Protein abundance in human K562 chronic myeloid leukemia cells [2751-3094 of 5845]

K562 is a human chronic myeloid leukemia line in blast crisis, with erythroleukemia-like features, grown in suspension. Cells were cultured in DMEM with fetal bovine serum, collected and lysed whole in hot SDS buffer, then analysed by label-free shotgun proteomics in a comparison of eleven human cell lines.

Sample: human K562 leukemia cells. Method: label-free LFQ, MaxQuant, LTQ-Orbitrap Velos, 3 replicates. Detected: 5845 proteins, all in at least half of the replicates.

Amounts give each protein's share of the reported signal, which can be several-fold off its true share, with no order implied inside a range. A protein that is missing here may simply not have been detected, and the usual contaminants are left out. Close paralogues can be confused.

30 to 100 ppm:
gene,protein_id,name
AAR2,Q9Y312,Protein AAR2 homolog
ADA,P00813,Adenosine deaminase
ADD1,P35611,Alpha-adducin
AGO1,Q9UL18,Protein argonaute-1
AIDA,Q96BJ3,"Axin interactor, dorsalization-associated protein"
ALDH4A1,P30038,"Delta-1-pyrroline-5-carboxylate dehydrogenase, mitochondrial"
ALG2,Q9H553,"Alpha-1,3/1,6-mannosyltransferase ALG2"
ALG5,Q9Y673,Dolichyl-phosphate beta-glucosyltransferase
AMMECR1,Q9Y4X0,Nuclear protein AMMECR1
AMPD2,Q01433,AMP deaminase 2
ANAPC10,Q9UM13,Anaphase-promoting complex subunit 10
ANKLE2,Q86XL3,Ankyrin repeat and LEM domain-containing protein 2
ANKMY2,Q8IV38,Ankyrin repeat and MYND domain-containing protein 2
ANKS3,Q6ZW76,Ankyrin repeat and SAM domain-containing protein 3
ANKZF1,Q9H8Y5,tRNA endonuclease ANKZF1
ANP32B,Q92688,Acidic leucine-rich nuclear phosphoprotein 32 family member B
APOBEC3C,Q9NRW3,DNA dC->dU-editing enzyme APOBEC-3C
APOO,Q9BUR5,MICOS complex subunit MIC26
ARFGAP2,Q8N6H7,ADP-ribosylation factor GTPase-activating protein 2
ARFIP1,P53367,Arfaptin-1
ARHGAP6,O43182,Rho GTPase-activating protein 6
ARID2,Q68CP9,AT-rich interactive domain-containing protein 2
ARID4B,Q4LE39,AT-rich interactive domain-containing protein 4B
ARIH1,Q9Y4X5,E3 ubiquitin-protein ligase ARIH1
ARIH2,O95376,E3 ubiquitin-protein ligase ARIH2
ARPC5L,Q9BPX5,Actin-related protein 2/3 complex subunit 5-like protein
ARRB1,P49407,Beta-arrestin-1
ASRGL1,Q7L266,Isoaspartyl peptidase/L-asparaginase
ATG7,O95352,Ubiquitin-like modifier-activating enzyme ATG7
ATP2B1,P20020,Plasma membrane calcium-transporting ATPase 1
ATP6AP2,O75787,Renin receptor
ATP6V1D,Q9Y5K8,V-type proton ATPase subunit D
ATRIP,Q8WXE1,ATR-interacting protein
AURKA,O14965,Aurora kinase A
B4DUE0,B4DUE0,Tetratricopeptide repeat protein 38
B4E238,B4E238,"cDNA FLJ59606, highly similar to Protein regulator of cytokinesis 1"
BAG1,Q99933,BAG family molecular chaperone regulator 1
BAG5,Q9UL15,BAG family molecular chaperone regulator 5
BCOR,Q6W2J9,BCL-6 corepressor
BIRC5,O15392,Baculoviral IAP repeat-containing protein 5
BRAP,Q7Z569,BRCA1-associated protein
C12orf57,Q99622,Protein C10
C7orf28A,Q7L8P3,UPF0550 protein C7orf28
CA2,P00918,Carbonic anhydrase 2
CAVIN1,Q6NZI2,Caveolae-associated protein 1
CC2D1B,Q5T0F9,Coiled-coil and C2 domain-containing protein 1B
CCNT1,O60563,Cyclin-T1
CCS,O14618,Copper chaperone for superoxide dismutase
CDC26,Q8NHZ8,Anaphase-promoting complex subunit CDC26
CDC42EP1,Q00587,Cdc42 effector protein 1
CDK4,P11802,Cyclin-dependent kinase 4
CEP41,Q9BYV8,Centrosomal protein of 41 kDa
CEP44,Q9C0F1,Centrosomal protein of 44 kDa
CHMP5,Q9NZZ3,Charged multivesicular body protein 5
CHMP7,Q8WUX9,Charged multivesicular body protein 7
CHTOP,Q9Y3Y2,Chromatin target of PRMT1 protein
CIAO2B,Q9Y3D0,Cytosolic iron-sulfur assembly component 2B
CKMT1A,P12532,"Creatine kinase U-type, mitochondrial"
CNOT2,Q9NZN8,CCR4-NOT transcription complex subunit 2
CNOT9,Q92600,CCR4-NOT transcription complex subunit 9
COA6,Q5JTJ3,Cytochrome c oxidase assembly factor 6 homolog
COG7,P83436,Conserved oligomeric Golgi complex subunit 7
COL18A1,P39060,Collagen alpha-1(XVIII) chain
COPE,O14579,Coatomer subunit epsilon
COX5B,P10606,"Cytochrome c oxidase subunit 5B, mitochondrial"
CRTAP,O75718,Cartilage-associated protein
CTH,P32929,Cystathionine gamma-lyase
CTSH,P09668,Pro-cathepsin H
CUL4A,Q13619,Cullin-4A
DEF6,Q9H4E7,Differentially expressed in FDCP 6 homolog
DHTKD1,Q96HY7,2-oxoadipate dehydrogenase complex component E1
DHX57,Q6P158,Putative ATP-dependent RNA helicase DHX57
DMXL1,Q9Y485,DmX-like protein 1
DNA2,P51530,DNA replication ATP-dependent helicase/nuclease DNA2
DNAJC10,Q8IXB1,DnaJ homolog subfamily C member 10
DOK1,Q99704,Docking protein 1
DPH1,Q9BZG8,2-(3-amino-3-carboxypropyl)histidine synthase subunit 1
DROSHA,Q9NRR4,Ribonuclease 3
DTWD1,Q8N5C7,tRNA-uridine aminocarboxypropyltransferase 1
DVL2,O14641,Segment polarity protein dishevelled homolog DVL-2
EDF1,O60869,Endothelial differentiation-related factor 1
EEFSEC,P57772,Selenocysteine-specific elongation factor
EFHD1,Q9BUP0,EF-hand domain-containing protein D1
EIF4G3,O43432,Eukaryotic translation initiation factor 4 gamma 3
EMC2,Q15006,ER membrane protein complex subunit 2
EMC4,Q5J8M3,ER membrane protein complex subunit 4
ENGASE,Q8NFI3,Cytosolic endo-beta-N-acetylglucosaminidase
ENO2,P09104,Gamma-enolase
EPB41L1,Q9H4G0,Band 4.1-like protein 1
ERCC4,Q92889,DNA repair endonuclease XPF
ERGIC2,Q96RQ1,Endoplasmic reticulum-Golgi intermediate compartment protein 2
EXOSC6,Q5RKV6,Exosome complex component MTR3
EXOSC7,Q15024,Exosome complex component RRP42
FAHD2A/FAHD2B,Q96GK7,"Oxaloacetate tautomerase FAHD2A, mitochondrial"
FAM162A,Q96A26,Protein FAM162A
FANCD2,Q9BXW9,Fanconi anemia group D2 protein
FASTKD1/GTPBP3,Q53R41,"FAST kinase domain-containing protein 1, mitochondrial"
FKBP15,Q5T1M5,FK506-binding protein 15
GBF1,Q92538,Golgi-specific brefeldin A-resistance guanine nucleotide exchange factor 1
GCAT,O75600,"2-amino-3-ketobutyrate coenzyme A ligase, mitochondrial"
GFM2,Q969S9,"Ribosome-releasing factor 2, mitochondrial"
GNA13,Q14344,Guanine nucleotide-binding protein subunit alpha-13
GNAS,Q5JWF2,Guanine nucleotide-binding protein G(s) subunit alpha isoforms XLas
GSK3A,P49840,Glycogen synthase kinase-3 alpha
GSK3B,P49841,Glycogen synthase kinase-3 beta
GUF1,Q8N442,"Translation factor GUF1, mitochondrial"
GYG1,P46976,Glycogenin-1
HAUS1,Q96CS2,HAUS augmin-like complex subunit 1
HAX1,O00165,HCLS1-associated protein X-1
HDAC6,Q9UBN7,Protein deacetylase HDAC6
HEPH,Q9BQS7,Hephaestin
HGS,O14964,Hepatocyte growth factor-regulated tyrosine kinase substrate
HMCES,Q96FZ2,Abasic site processing protein HMCES
HP1BP3,Q5SSJ5,Heterochromatin protein 1-binding protein 3
HSD17B12,Q53GQ0,Very-long-chain 3-oxoacyl-CoA reductase
HSPA6,P17066,Heat shock 70 kDa protein 6
INTS2,Q9H0H0,Integrator complex subunit 2
IREB2,P48200,Iron-responsive element-binding protein 2
JMJD1C,Q15652,Probable JmjC domain-containing histone demethylation protein 2C
KAT7,O95251,Histone acetyltransferase KAT7
KATNB1,Q9BVA0,Katanin p80 WD40 repeat-containing subunit B1
KBTBD8,Q8NFY9,Kelch repeat and BTB domain-containing protein 8
KDM2A,Q9Y2K7,Lysine-specific demethylase 2A
KIF23,Q02241,Kinesin-like protein KIF23
KLC1,Q07866,Kinesin light chain 1
KNOP1,Q1ED39,Lysine-rich nucleolar protein 1
KTI12,Q96EK9,Protein KTI12 homolog
L3HYPDH,Q96EM0,Trans-3-hydroxy-L-proline dehydratase
LAMB1,P07942,Laminin subunit beta-1
LIN9,Q5TKA1,Protein lin-9 homolog
LNPEP,Q9UIQ6,Leucyl-cystinyl aminopeptidase
LRIF1,Q5T3J3,Ligand-dependent nuclear receptor-interacting factor 1
LSM12,Q3MHD2,Protein LSM12
LYRM7,Q5U5X0,Complex III assembly factor LYRM7
MACROD1,Q9BQ69,ADP-ribose glycohydrolase MACROD1
MAGEB2,O15479,Melanoma-associated antigen B2
MAGED2,Q9UNF1,Melanoma-associated antigen D2
MAN1A2,O60476,"Mannosyl-oligosaccharide 1,2-alpha-mannosidase IB"
MAN2A1,Q16706,Alpha-mannosidase 2
MAN2C1,Q9NTJ4,Alpha-mannosidase 2C1
MCFD2,Q8NI22,Multiple coagulation factor deficiency protein 2
MED24,O75448,Mediator of RNA polymerase II transcription subunit 24
METTL13,Q8N6R0,eEF1A lysine and N-terminal methyltransferase
METTL5,Q9NRN9,rRNA N(6)-adenosine-methyltransferase METTL5
MFAP1,P55081,Microfibrillar-associated protein 1
MFN2,O95140,Mitofusin-2
MGA,Q8IWI9,MAX gene-associated protein
MGME1,Q9BQP7,Mitochondrial genome maintenance exonuclease 1
MGST1,P10620,Microsomal glutathione S-transferase 1
MIA2,Q96PC5,Melanoma inhibitory activity protein 2
MICALL2,Q8IY33,MICAL-like protein 2
MIPEP,Q99797,Mitochondrial intermediate peptidase
MLYCD,O95822,"Malonyl-CoA decarboxylase, mitochondrial"
MMAB,Q96EY8,Corrinoid adenosyltransferase MMAB
MPC2,O95563,Mitochondrial pyruvate carrier 2
MPG,P29372,DNA-3-methyladenine glycosylase
MRPL10,Q7Z7H8,Large ribosomal subunit protein uL10m
MRPL16,Q9NX20,Large ribosomal subunit protein uL16m
MRPL19,P49406,Large ribosomal subunit protein bL19m
MRPL2,Q5T653,Large ribosomal subunit protein uL2m
MRPS16,Q9Y3D3,Small ribosomal subunit protein bS16m
MT-ND5,P03915,NADH-ubiquinone oxidoreductase chain 5
MTHFR,P42898,Methylenetetrahydrofolate reductase (NADPH)
MTMR12,Q9C0I1,Myotubularin-related protein 12
MTMR2,Q13614,"Phosphatidylinositol-3,5-bisphosphate 3-phosphatase MTMR2"
MTMR6,Q9Y217,"Phosphatidylinositol-3,5-bisphosphate 3-phosphatase MTMR6"
MVK,Q03426,Mevalonate kinase
NAA40,Q86UY6,N-alpha-acetyltransferase 40
NAB2,Q15742,NGFI-A-binding protein 2
NARS2,Q96I59,Asparaginyl-tRNA synthetase
NAV1,Q8NEY1,Neuron navigator 1
NCAPD3,P42695,Condensin-2 complex subunit D3
NCAPG2,Q86XI2,Condensin-2 complex subunit G2
NDUFAF4,Q9P032,NADH dehydrogenase [ubiquinone] 1 alpha subcomplex assembly factor 4
NDUFS7,O75251,"NADH dehydrogenase [ubiquinone] iron-sulfur protein 7, mitochondrial"
NECAP2,Q9NVZ3,Adaptin ear-binding coat-associated protein 2
NELFA,Q9H3P2,Negative elongation factor A
NELFE,P18615,Negative elongation factor E
NEMP1,O14524,Nuclear envelope integral membrane protein 1
NF1,P21359,Neurofibromin
NIT1,Q86X76,Deaminated glutathione amidase
NOL12,Q9UGY1,Nucleolar protein 12
NOP10,Q9NPE3,H/ACA ribonucleoprotein complex subunit 3
NPC1,O15118,NPC intracellular cholesterol transporter 1
NR2F6,P10588,Nuclear receptor subfamily 2 group F member 6
NSMCE4A,Q9NXX6,Non-structural maintenance of chromosomes element 4 homolog A
NT5C3A,Q9H0P0,Cytosolic 5'-nucleotidase 3A
NT5DC2,Q9H857,5'-nucleotidase domain-containing protein 2
NUDCD2,Q8WVJ2,NudC domain-containing protein 2
NUDT15,Q9NV35,Nucleotide triphosphate diphosphatase NUDT15
NUDT2,P50583,Bis(5'-nucleosyl)-tetraphosphatase [asymmetrical]
NUF2,Q9BZD4,Kinetochore protein Nuf2
NUP58,Q9BVL2,Nucleoporin p58/p45
ORC3,Q9UBD5,Origin recognition complex subunit 3
ORC4,O43929,Origin recognition complex subunit 4
PANX1,Q96RD7,Pannexin-1
PARG,Q86W56,Poly(ADP-ribose) glycohydrolase
PCBD1,P61457,Pterin-4-alpha-carbinolamine dehydratase
PCNT,O95613,Pericentrin
PDCD2,Q16342,Programmed cell death protein 2
PDHX,O00330,"Pyruvate dehydrogenase protein X component, mitochondrial"
PHF5A,Q7RTV0,PHD finger-like domain-containing protein 5A
PLAA,Q9Y263,Phospholipase A-2-activating protein
PLD1,Q13393,Phospholipase D1
PLPBP,O94903,Pyridoxal phosphate homeostasis protein
POGLUT2,Q6UW63,Protein O-glucosyltransferase 2
POGZ,Q7Z3K3,Pogo transposable element with ZNF domain
POLDIP2,Q9Y2S7,Polymerase delta-interacting protein 2
POLR2I,P36954,DNA-directed RNA polymerase II subunit RPB9
POLR3G,O15318,DNA-directed RNA polymerase III subunit RPC7
POM121C,A8CG34,Nuclear envelope pore membrane protein POM 121C
PPFIA1,Q13136,Liprin-alpha-1
PPFIBP1,Q86W92,Liprin-beta-1
PPP4C,P60510,Serine/threonine-protein phosphatase 4 catalytic subunit
PRCC,Q92733,Proline-rich protein PRCC
PSMD10,O75832,26S proteasome non-ATPase regulatory subunit 10
PSME3IP1,Q9GZU8,PSME3-interacting protein
PTK7,Q13308,Inactive tyrosine-protein kinase 7
PURB,Q96QR8,Transcriptional regulator protein Pur-beta
PUS7L,Q9H0K6,Pseudouridylate synthase PUS7L
PXN,P49023,Paxillin
QPCTL,Q9NXS2,Glutaminyl-peptide cyclotransferase-like protein
QSER1,Q2KHR3,Glutamine and serine-rich protein 1
RAB11B/RAB11A,Q15907,Ras-related protein Rab-11B
RAB21,Q9UL25,Ras-related protein Rab-21
RAB32,Q13637,Ras-related protein Rab-32
RABEPK,Q7Z6M1,Rab9 effector protein with kelch motifs
RAD18,Q9NS91,E3 ubiquitin-protein ligase RAD18
RAD23A,P54725,UV excision repair protein RAD23 homolog A
RAD51C,O43502,DNA repair protein RAD51 homolog 3
RALB,P11234,Ras-related protein Ral-B
RBBP9,O75884,Serine hydrolase RBBP9
RBM17,Q96I25,Splicing factor 45
RBM34,P42696,RNA-binding protein 34
RBM42,Q9BTD8,RNA-binding protein 42
RBM45,Q8IUH3,RNA-binding protein 45
RBM5,P52756,RNA-binding protein 5
RBX1,P62877,E3 ubiquitin-protein ligase RBX1
RCN1,Q15293,Reticulocalbin-1
RCN2,Q14257,Reticulocalbin-2
RDH10,Q8IZV5,Retinol dehydrogenase 10
RGS10,O43665,Regulator of G-protein signaling 10
RIC8A,Q9NPQ8,Chaperone Ric-8A
RLIG1,Q8N999,RNA ligase 1
RNASET2,O00584,Ribonuclease T2
RNF126,Q9BV68,E3 ubiquitin-protein ligase RNF126
RNGTT,O60942,mRNA-capping enzyme
RPL29,P47914,Large ribosomal subunit protein eL29
RPUSD2,Q8IZ73,Pseudouridylate synthase RPUSD2
RRP7A,Q9Y3A4,Ribosomal RNA-processing protein 7 homolog A
SAP30BP,Q9UHR5,SAP30-binding protein
SCAF11,Q99590,Protein SCAF11
SCYL2,Q6P3W7,SCY1-like protein 2
SEC22B,O75396,Vesicle-trafficking protein SEC22b
SEC23A,Q15436,Protein transport protein Sec23A
SEC24C,P53992,Protein transport protein Sec24C
SEL1L,Q9UBV2,Protein sel-1 homolog 1
SETX,Q7Z333,Probable helicase senataxin
SFSWAP,Q12872,"Splicing factor, suppressor of white-apricot homolog"
SFXN2,Q96NB2,Sideroflexin-2
SH3GLB2,Q9NR46,Endophilin-B2
SKA3,Q8IX90,Spindle and kinetochore-associated protein 3
SLC12A2,P55011,Solute carrier family 12 member 2
SLC25A20,O43772,Mitochondrial carnitine/acylcarnitine carrier protein
SLC25A21,Q9BQT8,Mitochondrial 2-oxodicarboxylate carrier
SLC25A22,Q9H936,Mitochondrial glutamate carrier 1
SLC7A2,P52569,Cationic amino acid transporter 2
SMAD4,Q13485,Mothers against decapentaplegic homolog 4
SMG5,Q9UPR3,Nonsense-mediated mRNA decay factor SMG5
SMG7,Q92540,Nonsense-mediated mRNA decay factor SMG7
SNAP23,O00161,Synaptosomal-associated protein 23
SPEN,Q96T58,Msx2-interacting protein
SPOUT1,Q5T280,28S rRNA (uridine-N(3))-methyltransferase
SPRYD4,Q8WW59,SPRY domain-containing protein 4
SRGAP2,O75044,SLIT-ROBO Rho GTPase-activating protein 2
SRSF3,P84103,Serine/arginine-rich splicing factor 3
SRSF6,Q13247,Serine/arginine-rich splicing factor 6
STAM2,O75886,Signal transducing adapter molecule 2
STK38,Q15208,Serine/threonine-protein kinase 38
STXBP3,O00186,Syntaxin-binding protein 3
SUN2,Q9UH99,SUN domain-containing protein 2
SYF2,O95926,Pre-mRNA-splicing factor SYF2
SYNE1,Q8NF91,Nesprin-1
SYPL1,Q16563,Synaptophysin-like protein 1
TAB1,Q15750,TGF-beta-activated kinase 1 and MAP3K7-binding protein 1
TACO1,Q9BSH4,Translational activator of cytochrome c oxidase 1
TAF15,Q92804,TATA-binding protein-associated factor 2N
TAF2,Q6P1X5,Transcription initiation factor TFIID subunit 2
TAF4,O00268,Transcription initiation factor TFIID subunit 4
TATDN1,Q6P1N9,Deoxyribonuclease TATDN1
TES,Q9UGI8,Testin
TFG,Q92734,Protein TFG
THAP12,O43422,52 kDa repressor of the inhibitor of the protein kinase
THG1L,Q9NWX6,Probable tRNA(His) guanylyltransferase
TIMM17A,Q99595,Mitochondrial import inner membrane translocase subunit Tim17-A
TIMM29,Q9BSF4,Mitochondrial import inner membrane translocase subunit Tim29
TLE3,Q04726,Transducin-like enhancer protein 3
TMEM214,Q6NUQ4,Transmembrane protein 214
TMEM87A,Q8NBN3,Transmembrane protein 87A
TMX3,Q96JJ7,Protein disulfide-isomerase TMX3
TNKS1BP1,Q9C0C2,182 kDa tankyrase-1-binding protein
TOE1,Q96GM8,Target of EGR1 protein 1
TOP3B,O95985,DNA topoisomerase 3-beta-1
TPM4,P67936,Tropomyosin alpha-4 chain
TRAPPC11,Q7Z392,Trafficking protein particle complex subunit 11
TRAPPC3,O43617,Trafficking protein particle complex subunit 3
TRIM56,Q9BRZ2,E3 ubiquitin-protein ligase TRIM56
TRMT112,Q9UI30,Multifunctional methyltransferase subunit TRM112-like protein
TRMT61A,Q96FX7,tRNA (adenine(58)-N(1))-methyltransferase catalytic subunit TRMT61A
TRNT1,Q96Q11,"CCA tRNA nucleotidyltransferase 1, mitochondrial"
TUT1,Q9H6E5,Speckle targeted PIP5K1A-regulated poly(A) polymerase
TWF2,Q6IBS0,Twinfilin-2
TXLNA,P40222,Alpha-taxilin
TXNDC9,O14530,Thioredoxin domain-containing protein 9
UBE2A,P49459,Ubiquitin-conjugating enzyme E2 A
UBE2H,P62256,Ubiquitin-conjugating enzyme E2 H
UBXN6,Q9BZV1,UBX domain-containing protein 6
UFC1,Q9Y3C8,Ubiquitin-fold modifier-conjugating enzyme 1
UTRN,P46939,Utrophin
VPS11,Q9H270,Vacuolar protein sorting-associated protein 11 homolog
VPS13A,Q96RL7,Intermembrane lipid transfer protein VPS13A
VPS18,Q9P253,Vacuolar protein sorting-associated protein 18 homolog
VPS25,Q9BRG1,Vacuolar protein-sorting-associated protein 25
VPS50,Q96JG6,Syndetin
VRK2,Q86Y07,Serine/threonine-protein kinase VRK2
WASF2,Q9Y6W5,Actin-binding protein WASF2
WDR46,O15213,WD repeat-containing protein 46
WEE1,P30291,Wee1-like protein kinase
WIPI2,Q9Y4P8,WD repeat domain phosphoinositide-interacting protein 2
XPO4,Q9C0E2,Exportin-4
YLPM1,P49750,YLP motif-containing protein 1
YTHDC2,Q9H6S0,3'-5' RNA helicase YTHDC2
YTHDF2,Q9Y5A9,YTH domain-containing family protein 2
YTHDF3,Q7Z739,YTH domain-containing family protein 3
YY1,P25490,Transcriptional repressor protein YY1
ZC3H13,Q5T200,Zinc finger CCCH domain-containing protein 13
ZFAND1,Q8TCF1,AN1-type zinc finger protein 1
ZFYVE16,Q7Z3T8,Zinc finger FYVE domain-containing protein 16
ZMYM4,Q5VZL5,Zinc finger MYM-type protein 4
ZNF451,Q9Y4E5,E3 SUMO-protein ligase ZNF451
ZNF574,Q6ZN55,Zinc finger protein 574
ZNF800,Q2TB10,Zinc finger protein 800
ZNFX1,Q9P2E3,NFX1-type zinc finger-containing protein 1
ZWILCH,Q9H900,Protein zwilch homolog